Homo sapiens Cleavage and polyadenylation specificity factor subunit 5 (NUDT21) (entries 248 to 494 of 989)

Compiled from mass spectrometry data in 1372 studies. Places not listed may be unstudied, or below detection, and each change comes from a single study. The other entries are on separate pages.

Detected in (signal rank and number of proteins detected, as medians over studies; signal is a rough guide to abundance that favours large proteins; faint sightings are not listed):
- MO3.13 cells: #470 of 2000 (3 studies, 420 to 620)
- circulating osteoprogenitor cells: #560 of 2900 (1 study)
- SK-N-BE(2) cells (Homo sapiens with Human alphaherpesvirus 3): #790 of 5600 (1 study)
- NIH:OVCAR-3 cells: #740 of 4900 (1 study)
- HFE cells: #440 of 1700 (1 study)
- HL-60 cells: #720 of 4600 (6 studies, 280 to 870)
- Kasumi-1 cells: #720 of 4500 (3 studies, 600 to 930)
- U937 cells: #780 of 5400 (6 studies, 410 to 1400)
- HepAD38 cells: #710 of 4400 (1 study)
- U2OS cells: #740 of 4800 (20 studies, middle half 560 to 1100)
- SUM159PT cells: #800 of 5600 (5 studies, 410 to 1600)
- Huh7 cells (Homo sapiens with MERS coronavirus): #890 of 6900 (1 study)
- aortic endothelial cells: #850 of 6100 (2 studies, 810 to 880)
- breast cell lines: #520 of 2300 (1 study)
- DLD-1 cells: #670 of 3800 (9 studies, middle half 640 to 870)
- organotypic epidermis: #890 of 6700 (1 study)
- CD8+ CAR-T cells: #870 of 6400 (1 study)
- Panc 10.05 cells: #800 of 5500 (1 study)
- cortical neurons: #510 of 2200 (1 study)
- GP2d cells: #860 of 6200 (1 study)
- astrocytes (Homo sapiens with Severe acute respiratory syndrome coronavirus 2): #820 of 5600 (1 study)
- JSQ-3 cells: #630 of 3300 (1 study)
- low-grade serous ovarian carcinoma cell lines: #820 of 5500 (1 study)
- PC-3 cells: #840 of 5800 (10 studies, middle half 710 to 920)
- tonsil: #660 of 3600 (2 studies, 520 to 810)
- OCI-AML5 cells: #850 of 5900 (1 study)
- KCNR cells: #1000 of 8700 (1 study)
- MIA PaCa-2 cells: #800 of 5100 (13 studies, middle half 710 to 960)
- THP-1 cells (Homo sapiens with Semliki Forest virus): #780 of 4900 (1 study)
- BJ-5ta cells: #890 of 6400 (1 study)
- HT-1080 cells: #790 of 5000 (5 studies, 530 to 880)
- choroid plexus organoids: #890 of 6300 (1 study)
- Tig120 fibroblasts: #660 of 3500 (1 study)
- HEL92.1.7 cells: #860 of 5800 (1 study)
- bone marrow stromal stem cells: #680 of 3700 (1 study)
- MDA-MB-468 cells: #840 of 5600 (5 studies, 600 to 1100)
- spleen: #640 of 3200 (1 study)
- KG-1 cells: #880 of 6000 (1 study)
- 1BR3-hTERT cells: #970 of 7400 (1 study)
- patient-derived glioblastoma cells: #720 of 4100 (1 study)
- breast tumor: #750 of 4400 (6 studies, 520 to 1000)
- CD8+ T cells: #580 of 2600 (3 studies, 560 to 1300)
- cardiac organoids: #830 of 5200 (2 studies, 640 to 1000)
- WM239A cells: #960 of 7200 (1 study)
- LS174T cells: #780 of 4700 (2 studies, 720 to 850)
- Huh7 cells (Homo sapiens with Dengue virus): #490 of 1800 (1 study)
- HK-2 cells: #780 of 4600 (2 studies, 480 to 1100)
- NCI-H23 cells: #840 of 5400 (2 studies, 550 to 1100)
- DKFZ-BT40 cells: #860 of 5600 (1 study)
- T24 cells: #630 of 3000 (3 studies, 380 to 770)
- umbilical vein endothelial cells: #870 of 5600 (4 studies, 660 to 970)
- pericytes (Homo sapiens with Human immunodeficiency virus 1 with Severe acute respiratory syndrome coronavirus 2): #930 of 6500 (1 study)
- U-87 MG cells: #990 of 7400 (3 studies, 710 to 1300)
- C-28/I2 cells: #720 of 3800 (1 study)
- KM12C cells: #960 of 6800 (1 study)
- hCMEC/D3 cells: #870 of 5500 (2 studies, 470 to 1300)
- MOLT-4 cells: #870 of 5600 (2 studies, 830 to 920)
- pericytes (Homo sapiens with Severe acute respiratory syndrome coronavirus 2): #940 of 6500 (1 study)
- microglia: #1000 of 7200 (1 study)
- OMM2.3 cells: #670 of 3300 (1 study)
- Hs 578T cells: #880 of 5600 (2 studies, 610 to 1200)
- HCT116 cells: #840 of 5100 (34 studies, middle half 710 to 1000)
- liver sinusoidal endothelial cells: #970 of 6800 (1 study)
- KMS-34 cells: #800 of 4700 (1 study)
- LGG275 astrocytoma cells: #860 of 5300 (1 study)
- SW1990 cells: #990 of 7000 (1 study)
- K562 cells: #910 of 5900 (23 studies, middle half 510 to 1500)
- RH36 cells: #770 of 4300 (1 study)
- H4 cells: #850 of 5100 (1 study)
- OCI-AML3 cells: #780 of 4300 (3 studies, 750 to 780)
- urothelial tumor cells: #720 of 3700 (1 study)
- Panc-1 cells: #890 of 5600 (8 studies, middle half 800 to 990)
- skin tumor: #960 of 6500 (1 study)
- AMO-1 cells: #750 of 3900 (2 studies, 710 to 790)
- valve interstitial cells: #1000 of 7600 (1 study)
- KM12SM cells: #980 of 6700 (1 study)
- CD34+ bone marrow cells: #770 of 4100 (1 study)
- pancreatic stellate cells: #780 of 4200 (1 study)
- SW48 cells: #700 of 3400 (1 study)
- NB4 cells: #840 of 4900 (2 studies, 720 to 960)
- SK-N-SH cells (Homo sapiens with West Nile virus): #680 of 3200 (1 study)
- OVSAHO cells: #850 of 5000 (1 study)
- CHLA-266 cells: #630 of 2700 (1 study)
- astrocytes: #760 of 4000 (3 studies, 660 to 1500)
- SK-MEL-2 cells: #980 of 6600 (1 study)
- BE(2)-C cells: #890 of 5400 (2 studies, 720 to 1100)
- induced neurons: #920 of 5900 (5 studies, 610 to 1200)
- MCF7 cells: #780 of 4200 (36 studies, middle half 550 to 1100)
- HaCaT cells (Homo sapiens with Human alphaherpesvirus 1): #920 of 5800 (1 study)
- MM6 cells: #940 of 5900 (1 study)
- stem cell-derived islets: #830 of 4700 (1 study)
- HEK293T cells (Homo sapiens with Human immunodeficiency virus 2): #360 of 890 (1 study)
- SK-MEL-239 cells: #840 of 4700 (1 study)
- colon organoids: #900 of 5400 (2 studies, 820 to 980)
- DKFZ-BT66 cells: #930 of 5700 (1 study)
- A549 cells: #960 of 6200 (30 studies, middle half 730 to 1200)
- KURAMOCHI cells: #870 of 5100 (1 study)
- bone marrow leukemic blasts: #570 of 2200 (1 study)
- induced regulatory T cells: #720 of 3500 (1 study)
- HSMM-C3 cells: #790 of 4100 (1 study)
- OCI-AML2 cells: #890 of 5200 (2 studies, 840 to 950)
- prostate cancer organoids: #1000 of 7100 (1 study)
- pancreatic duct-like organoids: #890 of 5200 (2 studies, 810 to 970)
- SKOV3-IP1 cells: #980 of 6300 (1 study)
- A549 cells (Homo sapiens with Severe acute respiratory syndrome coronavirus 2): #790 of 4100 (4 studies, 560 to 1100)
- ACHN cells: #730 of 3400 (1 study)
- AGS cells: #900 of 5300 (3 studies, 640 to 960)
- HFF-1 cells (Homo sapiens with Human betaherpesvirus 5): #890 of 5100 (1 study)
- T2 cells: #860 of 4700 (1 study)
- stratum corneum: #740 of 3500 (1 study)
- Mono-Mac-6 cells: #970 of 6000 (1 study)
- activated CD4+ T cells: #740 of 3400 (1 study)
- A673 cells: #970 of 5900 (2 studies, 690 to 1200)
- ovarian tumor: #1100 of 7300 (3 studies, 1000 to 1500)
- iPSC-derived midbrain dopaminergic neurons: #1000 of 6800 (2 studies, 610 to 1500)
- Huh7 cells (Homo sapiens with Zika virus): #540 of 1800 (1 study)
- nasal epithelium ALI culture (Homo sapiens with Severe acute respiratory syndrome coronavirus 2): #830 of 4300 (1 study)
- NB1 cells: #1200 of 8300 (2 studies, 500 to 1800)
- GAMG cells: #1100 of 7000 (2 studies, 750 to 1400)
- SK-N-SH cells (Homo sapiens with Japanese encephalitis virus): #720 of 3200 (1 study)
- testis: #800 of 3900 (2 studies, 790 to 800)
- HBEC3-KT cells: #870 of 4600 (1 study)
- THP-1 macrophages: #880 of 4800 (9 studies, middle half 830 to 990)
- HK-2 cells (Homo sapiens with Severe acute respiratory syndrome coronavirus 2): #840 of 4300 (1 study)
- Huh7 cells (Homo sapiens with Severe acute respiratory syndrome coronavirus 2): #980 of 5900 (2 studies, 970 to 1000)
- HEK293A cells: #850 of 4400 (1 study)
- triple-negative breast cancer cells: #610 of 2300 (1 study)
- CuFi-5 cells: #780 of 3700 (1 study)
- CD3+ T cells: #720 of 3100 (1 study)
- nasal epithelium ALI culture: #850 of 4300 (1 study)
- brain microvascular endothelial cells: #910 of 4900 (5 studies, 560 to 1000)
- ERα-CALUX cells: #890 of 4700 (1 study)
- bone marrow mesenchymal progenitor cells: #760 of 3500 (1 study)
- Ewing sarcoma xenograft tumors (Homo sapiens with Mus musculus): #970 of 5600 (1 study)
- A549-ACE2 cells (Homo sapiens with Severe acute respiratory syndrome-related coronavirus): #980 of 5700 (1 study)
- liver metastasis: #1100 of 7000 (1 study)
- menstrual blood-derived mesenchymal stem cells: #470 of 1300 (1 study)
- UMRC-2 cells: #640 of 2400 (1 study)
- iPSC-derived cardiomyocytes: #890 of 4600 (8 studies, middle half 600 to 1100)
- ARPE-19 cells: #1100 of 6600 (2 studies, 640 to 1500)
- iPSC-derived neural cells: #1200 of 8300 (1 study)
- Caco-2 cells: #920 of 4900 (6 studies, 310 to 1400)
- H9 embryonic stem cells: #890 of 4600 (1 study)
- NCI-H2030 cells: #990 of 5600 (2 studies, 620 to 1400)
- CaOV3 cells: #940 of 5000 (1 study)
- A549-ACE2 cells (Homo sapiens with Severe acute respiratory syndrome coronavirus 2): #1000 of 5700 (3 studies, 640 to 2000)
- meningioma: #610 of 2100 (1 study)
- RPTEC/TERT1 cells: #770 of 3300 (2 studies, 660 to 870)
- SK-OV-3 cells: #880 of 4400 (4 studies, 680 to 910)
- tumor-associated macrophages: #910 of 4700 (2 studies, 340 to 1500)
- acute myeloid leukemia cells: #870 of 4300 (1 study)
- NCI-H1975 cells: #990 of 5500 (2 studies, 550 to 1400)
- NCI-H1650 cells: #770 of 3300 (1 study)
- cervical squamous cell carcinoma cells: #1100 of 6300 (1 study)
- Caki-1 cells: #630 of 2200 (3 studies, 590 to 810)
- A549 cells (Homo sapiens with Simian adenovirus Y25 with Severe acute respiratory syndrome coronavirus 2): #1100 of 6400 (1 study)
- NCI-H1568 cells: #1100 of 7200 (1 study)
- Caki-2 cells: #770 of 3300 (1 study)
- LS1034 cells: #1200 of 7900 (1 study)
- ECRF24 cells: #780 of 3300 (1 study)
- glioblastoma cells: #960 of 5000 (6 studies, 380 to 1700)
- SK-N-SH cells (Homo sapiens with Severe acute respiratory syndrome coronavirus 2): #920 of 4600 (1 study)
- regulatory T cells: #760 of 3100 (1 study)
- osteosarcoma cells: #1100 of 7100 (1 study)
- skin fibroblasts: #910 of 4400 (7 studies, 800 to 3100)
- articular chondrocytes: #1200 of 7200 (1 study)
- glioma stem cells: #1200 of 7000 (3 studies, 1000 to 1200)
- Ishikawa cells: #1000 of 5400 (2 studies, 710 to 1300)
- HFF-1 cells: #940 of 4700 (4 studies, 440 to 1400)
- low-density neutrophils: #790 of 3200 (1 study)
- midbrain organoids: #690 of 2500 (1 study)
- stem cell-derived cerebral organoids: #1000 of 5600 (1 study)
- SNU-C5 cells (Homo sapiens with Escherichia coli): #1300 of 9100 (1 study)
- amniotic fluid cells: #720 of 2700 (1 study)
- differentiated SH-SY5Y cells: #500 of 1300 (1 study)
- RPE1 cells: #770 of 3000 (5 studies, 580 to 960)
- giant cell tumor of bone cells: #1200 of 7000 (1 study)
- HCT-15 cells: #1100 of 5900 (2 studies, 710 to 1400)
- PL45 cells: #700 of 2500 (1 study)
- epidermis of skin equivalent: #840 of 3700 (1 study)
- RPMI-8226 cells: #970 of 4900 (3 studies, 500 to 1100)
- T cells: #860 of 3700 (7 studies, 340 to 1800)
- HPAC cells: #680 of 2400 (3 studies, 640 to 760)
- urothelial tumoroids: #860 of 3800 (1 study)
- UM-UC-3 cells: #900 of 4100 (2 studies, 890 to 910)
- NUGC cells: #660 of 2200 (1 study)
- BT-20 cells: #1100 of 6000 (2 studies, 620 to 1600)
- A549-ACE2 cells: #1100 of 5700 (3 studies, 640 to 1900)
- conventional CD4+ T cells: #770 of 3000 (1 study)
- AC16 cells (Homo sapiens with Severe acute respiratory syndrome coronavirus 2): #930 of 4400 (1 study)
- BT12 cells: #690 of 2400 (1 study)
- AsPC-1 cells: #890 of 4000 (3 studies, 650 to 1000)
- MDA-MB-231-LM2 cells: #1100 of 5600 (1 study)
- embryoid bodies: #1200 of 7200 (1 study)
- neural retina: #410 of 810 (1 study)
- H292 cells: #590 of 1700 (1 study)
- THP-1 cells (Homo sapiens with Mycobacterium marinum): #790 of 3100 (1 study)
- lymphoblastoid cells: #860 of 3600 (2 studies)
- SNU-C5 cells: #1300 of 8000 (1 study)
- tumor pericytes: #1100 of 5600 (1 study)
- iPSC-derived astrocytes (Homo sapiens with JC polyomavirus): #1300 of 7600 (1 study)
- cortical organoids: #1000 of 4900 (4 studies, 650 to 1200)
- adrenal gland: #1200 of 6300 (3 studies, 1100 to 1500)
- HPNE cells: #1000 of 4900 (1 study)
- monocytes (Homo sapiens with Zika virus): #780 of 2800 (1 study)
- iPSC-derived neural stem cells (Homo sapiens with Dengue virus): #570 of 1500 (1 study)
- MDA-MB-231 cells: #940 of 4100 (40 studies, middle half 720 to 1200)
- pluripotent stem cell-derived neurons: #940 of 4100 (1 study)
- fibroblasts: #1100 of 5700 (6 studies, 560 to 2400)
- pancreatic cancer cell lines: #870 of 3500 (1 study)
- U251 cells: #1100 of 5400 (3 studies, 910 to 2400)
- coronary artery endothelial cells: #920 of 3900 (4 studies, 640 to 1100)
- LNCaP-abl cells: #640 of 1900 (1 study)
- H1688 cells: #690 of 2200 (1 study)
- OE19 cells: #840 of 3200 (1 study)
- internal thoracic artery endothelial cells: #810 of 3000 (1 study)
- colorectal cancer organoids: #1000 of 4600 (4 studies, 500 to 1100)
- intrahepatic cholangiocarcinoma cell lines: #770 of 2700 (1 study)
- SK-BR-3 cells: #1100 of 5600 (3 studies, 690 to 2500)
- lung tumor: #1000 of 4700 (5 studies, 650 to 1900)
- Caco-2 cells (Homo sapiens with Severe acute respiratory syndrome coronavirus 2): #1100 of 5100 (4 studies, 720 to 1400)
- hepatic progenitor cells: #870 of 3400 (1 study)
- glioblastoma stem cells: #820 of 2900 (2 studies, 640 to 1000)
- HD-MB03 cells: #1000 of 4300 (2 studies, 350 to 1600)
- KM12L4a cells: #1100 of 5600 (1 study)
- iPSC-derived neural stem cells: #590 of 1500 (1 study)
- LPS141 cells: #1200 of 6600 (1 study)
- SUIT-2 cells: #730 of 2300 (2 studies, 720 to 740)
- BPH1 cells: #610 of 1600 (1 study)
- C3A cells: #900 of 3400 (1 study)
- SNU-387 cells: #1200 of 6300 (2 studies, 880 to 1500)
- stem cell-derived cardiomyocyte aggregates: #960 of 4000 (1 study)
- WPMY-1 cells: #850 of 3100 (1 study)
- lung adenocarcinoma cells: #1300 of 7100 (2 studies, 270 to 2300)
- A431/CCKBR cells: #920 of 3500 (1 study)
- umbilical cord blood: #720 of 2200 (1 study)
- dermal fibroblasts: #1200 of 5700 (9 studies, middle half 1000 to 1300)
- exocrine pancreas: #1200 of 5800 (2 studies, 970 to 1400)
- luminal progenitor cells: #1200 of 5800 (1 study)
- iPSC-derived neural stem cells (Homo sapiens with Zika virus): #600 of 1500 (1 study)
- endothelial cells: #800 of 2700 (2 studies, 650 to 960)
- LN-18 cells: #740 of 2300 (1 study)
- SK-HEP-1 cells: #950 of 3600 (1 study)
- head and neck squamous cell carcinoma tumor: #1500 of 9200 (1 study)
- iPSC-derived midbrain progenitor cells: #1300 of 6700 (1 study)
- BT-549 cells: #1200 of 5900 (4 studies, 510 to 2200)
- SEM cells: #1400 of 8100 (1 study)